Sus scrofa Medium-chain specific acyl-CoA dehydrogenase, mitochondrial (ACADM)

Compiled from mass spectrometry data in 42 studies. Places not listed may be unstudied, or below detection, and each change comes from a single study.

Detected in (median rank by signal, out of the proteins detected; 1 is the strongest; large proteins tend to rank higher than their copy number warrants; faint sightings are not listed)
* left ventricle  #63 of 5000 (1 study)
* kidney  #63 of 3300 (1 study)
* right ventricle  #100 of 5000 (1 study)
* glomerulus  #56 of 1400 (1 study)
* left atrium  #120 of 5200 (1 study)
* right atrium  #150 of 5200 (1 study)
* longissimus dorsi muscle  #160 of 5100 (1 study)
* fermented sausage (Sus scrofa with Lactococcus lactis)  #140 of 1900 (1 study)
* liver  #220 of 3700 (2 studies, 130 to 310)
* heart left ventricle  #190 of 2400 (2 studies, 180 to 210)
* heart  #140 of 1400 (1 study)
* heart  #180 of 1700 (3 studies, 100 to 190)
* monocyte-derived macrophages  #63 of 170 (1 study)
* liver  #190 of 1500 (1 study)
* monocyte-derived macrophages (Sus scrofa with African swine fever virus)  #88 of 270 (1 study)
* monocyte-derived macrophages (Sus scrofa with Suid alphaherpesvirus 1)  #76 of 200 (1 study)
* skeletal muscle (thigh)  #230 of 1700 (1 study)
* pancreatic ductal organoids  #540 of 8300 (1 study)
* skeletal muscle  #250 of 1800 (4 studies, 190 to 370)
* skeletal muscle (upper arm)  #250 of 1600 (1 study)
* granulosa cells  #440 of 3700 (2 studies, 320 to 560)
* WSL cells  #420 of 3300 (2 studies, 370 to 470)
* sperm  #300 of 1700 (1 study)
* anterior pituitary cells  #610 of 6400 (1 study)
* sperm  #330 of 1800 (1 study)
* duodenum  #550 of 3500 (1 study)
* biceps femoris muscle  #280 of 910 (1 study)
* triceps brachii muscle  #300 of 950 (1 study)
* vocal fold  #400 of 1600 (1 study)
* pancreas  #860 of 6500 (2 studies, 620 to 1100)
* jejunum  #400 of 1300 (1 study)
* oocytes  #460 of 1700 (1 study)
* endometrium  #980 of 5100 (1 study)
* muscle satellite cells  #710 of 2700 (1 study)
* peripheral blood mononuclear cells  #750 of 2800 (1 study)
* jejunum (Sus scrofa domesticus with Porcine epidemic diarrhea virus)  #520 of 1300 (1 study)
* cecum  #890 of 3500 (1 study)
* breast  #730 of 2200 (1 study)
* lung  #1100 of 4600 (1 study)
* ileum  #1000 of 3300 (1 study)
* lung  #1500 of 6100 (1 study)
* jejunum  #1200 of 3500 (1 study)
* IPEC-J2 cells (Sus scrofa with Salmonella enterica)  #920 of 2100 (1 study)
* IPEC-J2 cells  #930 of 2000 (1 study)
* proximal colon  #1300 of 3500 (1 study)
* lung lower lobe  #1400 of 3200 (1 study)
* distal colon  #1400 of 3200 (1 study)
* cerebral cortex  #1600 of 4600 (1 study)
* lung upper lobe  #1300 of 2900 (1 study)
* pituitary gland  #2000 of 6400 (1 study)
* airway leukocytes  #1300 of 2400 (1 study)
* stomach pylorus  #1500 of 3000 (1 study)
* caudate nucleus  #2100 of 5100 (1 study)
* artery  #1400 of 2100 (1 study)

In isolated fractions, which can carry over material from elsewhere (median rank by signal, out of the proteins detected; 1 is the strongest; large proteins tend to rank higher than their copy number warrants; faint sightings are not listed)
* kidney, cytosol  #21 of 1600 (1 study)
* liver, cytosol  #54 of 1300 (1 study)
* liver, microsomes  #150 of 1600 (1 study)
* liver, microsomes  #170 of 1800 (1 study)

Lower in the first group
* 6 months vs 0 months old, small-body Lijiang pigs [longissimus dorsi muscle of small-body Lijiang pigs]: 1.6x (n=3)
* DMD exon 52 deletion vs wild type, younger than 1 week [skeletal muscle of domestic pigs]: 2.4x (n=4)
* Duchenne muscular dystrophy model (DMD exon 52 deletion) vs wild type [skeletal muscle (tibialis cranialis) of 3.5-month-old pigs]: 2.1x (n=3)

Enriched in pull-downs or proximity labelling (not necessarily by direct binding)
* CP204L-GFP pull-down vs GFP alone, both mock-infected [GFP-trap pull-downs from wild boar lung WSL cells stably expressing GFP or CP204L-GFP]: 4.1x (n=3)
* CP204L-GFP pull-down vs GFP alone, both infected with ASFV [GFP-trap pull-downs from wild boar lung WSL cells stably expressing GFP or CP204L-GFP]: 2.8x (n=4)